snRNA-activating protein complex subunit 4 (Snapc4) in Mus musculus

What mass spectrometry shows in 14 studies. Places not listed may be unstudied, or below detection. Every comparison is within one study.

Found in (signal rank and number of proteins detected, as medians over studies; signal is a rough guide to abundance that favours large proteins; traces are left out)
• embryonic stem cells — no. 3200 of 6000 (2 studies, 2100 to 4200)
• cytotoxic T cells — no. 4000 of 6800 (2 studies, 3900 to 4000)
• spermatocytes — no. 4700 of 7000 (1 study)
• spermatogonia — no. 5000 of 7300 (1 study)
• posterior presomitic mesoderm — no. 5200 of 7800 (1 study)

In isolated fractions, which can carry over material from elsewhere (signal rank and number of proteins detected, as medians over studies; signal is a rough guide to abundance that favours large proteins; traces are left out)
• embryonic stem cells, chromatin — no. 1600 of 7900 (1 study)

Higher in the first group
• activated vs naive [primary B cells from mouse lymph nodes]: quantified only in Activated control (n=3)
• anti-CD40 + IL-4 (40 h) vs naive [B cells purified from lymph nodes of adult C57BL/6 mice]: 1.5× (n=3)
• anti-IgM + anti-CD40 (40 h) vs naive [B cells purified from lymph nodes of adult C57BL/6 mice]: 1.6× (n=3)
• anti-IgM + anti-CD40 + IL-4 (40 h) vs naive [B cells purified from lymph nodes of adult C57BL/6 mice]: 2.2× (n=3)
• anti-IgM + IL-4 (40 h) vs naive [B cells purified from lymph nodes of adult C57BL/6 mice]: 2.6× (n=3)
• Ssbp1 knockout vs control [ultrapure mitochondria isolated from hearts of 11-week-old mice]: 1.7× (n=5)
• LPS (24 h) vs untreated, in Kdm5b knockout cells [immortalized adult-derived mouse microglial (IMG) cells]: 1.8× (n=3)
• LPS (100 ng/ml, 24 h) vs untrained [macrophages differentiated in culture from mouse Hoxb8 progenitors with M-CSF]: 3.6× (n=4)
• poly(I:C) (10 µg/ml, 24 h) vs untrained [macrophages differentiated in culture from mouse Hoxb8 progenitors with M-CSF]: 3.6× (n=4)
• Ndufs4 knockout vs non-targeting control [allograft tumors of mouse melanoma cells grown in C57BL/6 mice]: 1.3× (n=4)

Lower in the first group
• 2i + LIF medium vs serum + LIF medium [chromatin purified by SPACE from 46C mouse embryonic stem cells]: 1.9× (n=2)
• Elp3 knockout vs control, both with 50 nM rapamycin [mouse EPP2 pancreatic cancer cells with doxycycline-induced Cas9]: 1.6× (n=5)
• 50 nM rapamycin (40 h) vs DMSO in Elp3 knockout cells [mouse EPP2 pancreatic cancer cells with doxycycline-induced Cas9]: 1.6× (n=5)
• zygotene vs leptotene spermatocytes [sorted male germ cells from mouse testis]: 5.5× (n=3)